Protein content of formalin-fixed paraffin-embedded rat testis extracted with the Heat n' Beat method [1-372 of 5588]

Rat testis was formalin-fixed, paraffin-embedded, deparaffinised and extracted with the Heat n' Beat protocol before label-free data-independent acquisition mass spectrometry. The samples are part of a study that compares protein extraction methods for archival fixed tissue. Testis is dominated by developing germ cells at many stages, supported by Sertoli and Leydig cells.

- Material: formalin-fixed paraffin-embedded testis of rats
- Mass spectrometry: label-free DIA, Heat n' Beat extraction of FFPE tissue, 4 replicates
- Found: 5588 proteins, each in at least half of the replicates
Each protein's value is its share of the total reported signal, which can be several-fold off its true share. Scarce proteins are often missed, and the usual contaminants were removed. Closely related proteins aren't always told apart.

H2bc1: 33000 ppm; Hist2h3c2: 29000 ppm; H2az1: 25000 ppm; Hspa2: 24000 ppm; Actb: 20000 ppm; H4c2: 18000 ppm; Hsp90aa1: 15000 ppm; Fabp9: 14000 ppm; Eef1a1: 12000 ppm; Ubbl1: 12000 ppm; Pebp1: 9300 ppm; Tuba4a: 8900 ppm; Tubb4b: 7500 ppm; Tubb5: 7000 ppm; Hspa5: 6700 ppm; H1f2: 6300 ppm; Ubcl1: 5800 ppm; Ppia: 5600 ppm.
Gstm2: 5600 ppm; Ywhaz: 5100 ppm; Ldhb: 4700 ppm; Hnrnpa2b1: 4500 ppm; ENSRNOG00000068856: 4200 ppm; Atp5f1a: 4200 ppm; Tuba1c: 4200 ppm; H2bu1: 4200 ppm; Col1a1: 4100 ppm; Hsp90b1: 3600 ppm; Tuba3a: 3500 ppm; Atp5f1b: 3500 ppm; Col1a2: 3500 ppm; Ybx2: 3300 ppm; Calr: 3300 ppm; Sod1: 3200 ppm; Prdx1: 3200 ppm; Pdia3: 3100 ppm.
Park7: 3100 ppm; Hint1: 3000 ppm; H1-1: 2800 ppm; H2bc18: 2800 ppm; Gsta3: 2700 ppm; Pkm: 2500 ppm; Gstm1: 2400 ppm; Hspa4l: 2400 ppm; Pgp: 2300 ppm; Hsp90ab1: 2300 ppm; Tpm3: 2300 ppm; Gsta2: 2300 ppm; H2ac18: 2200 ppm; Akr1b1: 2200 ppm; Hnrnpk: 2200 ppm; Odf1: 2200 ppm; Tnnc2: 2100 ppm; Fabp3: 2100 ppm.
Hsc70-ps1: 2100 ppm; Cct8: 2000 ppm; Gstm5: 2000 ppm; Nasp: 2000 ppm; Glul: 1900 ppm; Vdac3: 1900 ppm; Asrgl1: 1900 ppm; Aldoart2: 1900 ppm; Vdac2: 1900 ppm; Diablol1: 1800 ppm; Mt-co2: 1700 ppm; Gstm6: 1700 ppm; LOC100911361: 1600 ppm; Cox5a: 1600 ppm; Alb: 1600 ppm; Rps28: 1600 ppm; Ywhaq: 1600 ppm; Eno1: 1600 ppm.
Gpx4: 1600 ppm; Rps3: 1600 ppm; Gapdhs: 1600 ppm; Myh2: 1500 ppm; Ran: 1500 ppm; Ywhae: 1500 ppm; Prdx2: 1500 ppm; Pcbp3: 1500 ppm; Prdx6: 1500 ppm; Hmgcs2: 1500 ppm; Srsf3: 1500 ppm; LOC134480898: 1400 ppm; Acad10: 1400 ppm; Cabs1: 1400 ppm; Slc2a3: 1400 ppm; Tubb3: 1400 ppm; Oscp1: 1400 ppm; Tbca: 1400 ppm.
Dnpep: 1400 ppm; Gstm7: 1300 ppm; Eef1g: 1300 ppm; Cct3: 1300 ppm; ENSRNOG00000069655: 1300 ppm; Ywhag: 1300 ppm; Ces1d: 1300 ppm; Isyna1: 1300 ppm; Pgam1: 1200 ppm; Cct5: 1200 ppm; Hnrnpu: 1200 ppm; Myl6: 1200 ppm; Ptges3: 1200 ppm; Rpl23a: 1200 ppm; Rpl6: 1200 ppm; Acaa2: 1200 ppm; Rpl22: 1200 ppm; Hnrnpf: 1100 ppm.
Vcp: 1100 ppm; Rpl26: 1100 ppm; Cct2: 1100 ppm; Srsf2: 1100 ppm; Rps27a-ps28: 1100 ppm; Tcp1: 1100 ppm; Col5a2: 1100 ppm; Hspe1: 1100 ppm; Hspa8-ps23: 1100 ppm; Eef2: 1100 ppm; Pabpc6: 1100 ppm; Rps9: 1100 ppm; Calm1: 1100 ppm; Fbp1: 1100 ppm; Hnrnpm: 1000 ppm; Pcbp1: 1000 ppm; Cct4: 1000 ppm; Nme2: 1000 ppm.
Tpi1: 1000 ppm; Eno3: 1000 ppm; Pfn1: 1000 ppm; Ybx3: 1000 ppm; Hnrnpd: 990 ppm; Pdilt: 980 ppm; Rps4x: 970 ppm; Rpl7a: 970 ppm; Srsf5: 960 ppm; Cct7: 960 ppm; Hspd1: 950 ppm; Trim28: 950 ppm; Ipo5: 940 ppm; H1-6: 940 ppm; Rpl7: 940 ppm; Rpl4: 940 ppm; Ldhc: 920 ppm; Mif: 910 ppm.
Rpl15: 900 ppm; Ube2n: 890 ppm; Mdh2: 870 ppm; Cfl1: 870 ppm; Sfpq: 860 ppm; Eif4a1: 860 ppm; Rab1A: 860 ppm; Tcp11: 860 ppm; Fkbp1a: 850 ppm; Cox5b: 850 ppm; Dbi: 840 ppm; Fth1: 830 ppm; Ddx39b: 820 ppm; Tmsb4x: 810 ppm; Canx: 810 ppm; Rpl18: 800 ppm; Spa17: 800 ppm; Rpl8: 800 ppm.
Rps8: 800 ppm; Ahnak: 790 ppm; Sccpdh: 790 ppm; Mdh1: 790 ppm; Rplp2: 790 ppm; Ddx5: 780 ppm; Vim: 780 ppm; Rpl19: 770 ppm; Rpl12: 770 ppm; Rpl13: 770 ppm; Cbr1: 770 ppm; AABR07025010.1: 760 ppm; Hagh: 760 ppm; Cirbp: 750 ppm; Rpl27a: 750 ppm; Rpl9: 750 ppm; Npm1: 740 ppm; Aldh9a1: 740 ppm.
Tf: 740 ppm; Ces1dl1: 740 ppm; Spata20: 730 ppm; Cct6a: 730 ppm; Srsf7: 730 ppm; Hnrnpc: 730 ppm; Cltc: 730 ppm; Pabpc1: 720 ppm; Dstn: 720 ppm; Acyp1: 720 ppm; Pdia6: 720 ppm; Ube2v1: 710 ppm; Atp2a2: 710 ppm; Stip1: 710 ppm; Rpsa: 700 ppm; Lgals1: 700 ppm; Ranbp1: 700 ppm; Pklr: 690 ppm.
Hnrnpl: 690 ppm; Rpl14: 690 ppm; Rpl31: 690 ppm; Dlat: 680 ppm; St13: 680 ppm; Hyou1: 680 ppm; Odf2: 680 ppm; Akr1e2: 680 ppm; Gstp1: 680 ppm; Aldh1a1: 670 ppm; Rps2: 670 ppm; Uchl1: 670 ppm; Rpl3: 660 ppm; Ruvbl2: 660 ppm; Fxr1: 660 ppm; Pcbp2: 660 ppm; Rps20: 650 ppm; Aldob: 650 ppm.
Rps18: 640 ppm; Rps15a: 640 ppm; Pgk1: 640 ppm; Rpl35: 630 ppm; Rps3a: 630 ppm; Pycr3: 620 ppm; Rpl13a: 620 ppm; Hspa9: 620 ppm; Tmsb10: 620 ppm; Kpnb1: 610 ppm; Rpl5: 610 ppm; Gdi2: 610 ppm; Psmb1: 600 ppm; Rps26: 600 ppm; Cyp17a1: 600 ppm; Gapdh-ps17: 600 ppm; Acot7: 590 ppm; Cand1: 590 ppm.
Psma3: 590 ppm; Atp5f1d: 590 ppm; Rps16: 590 ppm; Rack1: 590 ppm; Rps5: 590 ppm; Tpp2: 590 ppm; Pa2g4: 590 ppm; Glrx3: 590 ppm; Thop1: 580 ppm; Elavl1: 580 ppm; Ldha: 580 ppm; Rab11b: 570 ppm; Piwil1: 570 ppm; Psmb6: 570 ppm; Rps4x-ps13: 570 ppm; Col6a1: 570 ppm; Phgdh: 570 ppm; Ywhab: 570 ppm.
Uqcrc1: 560 ppm; Rps6: 550 ppm; Hnrnpab: 550 ppm; Ndufv2: 550 ppm; Rps11: 550 ppm; Psma1: 540 ppm; Eif5a: 530 ppm; Hprt1: 530 ppm; Xpnpep1: 530 ppm; Ruvbl1: 530 ppm; Actg1: 520 ppm; Cby2: 520 ppm; Me1: 520 ppm; Sri: 520 ppm; Rpl23: 510 ppm; Ube2d3: 510 ppm; Ddx4: 510 ppm; Srsf1: 510 ppm.
Tuba8: 510 ppm; Fus: 510 ppm; Nudc: 510 ppm; Anxa5: 510 ppm; Snrpd3: 500 ppm; Ube2d2b: 500 ppm; Hadhb: 500 ppm; Rpl34: 490 ppm; Pgam2: 490 ppm; Pdhb: 490 ppm; Q00728 (Histone H2A type 4): 490 ppm; Ripor2: 490 ppm; Rpl27: 490 ppm; Ttr: 490 ppm; Akr1a1: 480 ppm; Lrrc46: 480 ppm; Rpl32: 480 ppm; Ube2v2: 480 ppm.
Rplp1: 480 ppm; Rbm3: 480 ppm; LOC120097492: 480 ppm; Dazap1: 470 ppm; Lypd10: 460 ppm; Ddx39a: 460 ppm; Gmps: 460 ppm; Erp29: 460 ppm; ENSRNOG00000068792: 460 ppm; Gfus: 450 ppm; Arl3: 450 ppm; Arf1: 450 ppm; Ropn1l: 450 ppm; Hnrnpa0: 450 ppm; Cox6c2: 450 ppm; Actl7b: 450 ppm; Cfap36: 450 ppm; Cap1: 450 ppm.
Mtch2: 450 ppm; Rplp0: 440 ppm; Col6a3: 440 ppm; Plvap: 440 ppm; Fkbp2: 440 ppm; Shcbp1l: 440 ppm; Ahcy: 440 ppm; Hnrnpa1: 430 ppm; Hspa4: 430 ppm; Ddost: 430 ppm; Ncl: 430 ppm; Atp5po: 430 ppm; Eif2s1: 430 ppm; Fabp5: 430 ppm; LOC100364427: 430 ppm; Ass1: 430 ppm; Actg2: 430 ppm; Sub1: 430 ppm.
Sucla2: 430 ppm; Rpl38: 430 ppm; Rpl36l3: 420 ppm; Tkt: 420 ppm; Rpl18a: 420 ppm; Rbmxl2: 420 ppm; Dynll2: 420 ppm; Rps19: 420 ppm; Rpl10: 420 ppm; Eif3a: 420 ppm; Ppib: 420 ppm; Rpl35al6: 420 ppm; Lmnb2: 420 ppm; Txn: 410 ppm; Gsta4: 410 ppm; Rpn1: 410 ppm; Gnb1: 410 ppm; Gnai2: 410 ppm.
Pdia4: 410 ppm; Rps7: 410 ppm; Psip1: 400 ppm; H2ax: 400 ppm; Lancl1: 400 ppm; Psmb4: 400 ppm; Arhgdia: 400 ppm; Naca: 400 ppm; Tpm1: 400 ppm; Rps13: 400 ppm; Aldoa: 400 ppm; Col6a2: 400 ppm; Matr3: 400 ppm; Rps21: 400 ppm; Prdx3: 400 ppm; Tubb2a: 390 ppm; Bag6: 390 ppm; Ddt: 390 ppm.
Aco2: 390 ppm; Tkfc: 390 ppm; Psma5: 390 ppm; Vcl: 390 ppm; Uqcrc2: 390 ppm; Rpl24: 390 ppm; Nrdc: 390 ppm; Ppa1: 380 ppm; Eef1b2: 380 ppm; Tufm: 380 ppm; Stmn1: 380 ppm; Irgc: 380 ppm.

Germ-cell proteins such as the testis-enriched chaperone Hspa2 and fatty acid-binding protein 9 rank near the top, with the RNA-binding protein Ybx2 and the chaperone Hspa4l further down the list. Histones are also abundant, as expected in a tissue rich in dividing and condensing germ cell nuclei.